FAP5, Flagellar Associated Protein 5 aka Cre16.g687966_4532.1, Chlamydomonas reinhardtii

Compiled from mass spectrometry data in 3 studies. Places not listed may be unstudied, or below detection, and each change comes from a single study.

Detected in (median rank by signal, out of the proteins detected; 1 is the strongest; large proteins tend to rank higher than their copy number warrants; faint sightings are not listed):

* cultured cells  no. 2000 of 3000 (1 study)

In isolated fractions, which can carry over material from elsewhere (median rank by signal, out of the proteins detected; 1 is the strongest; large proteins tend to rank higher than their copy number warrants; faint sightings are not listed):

* flagella, membrane and matrix  no. 56 of 560 (1 study)
* cilia  no. 250 of 940 (1 study)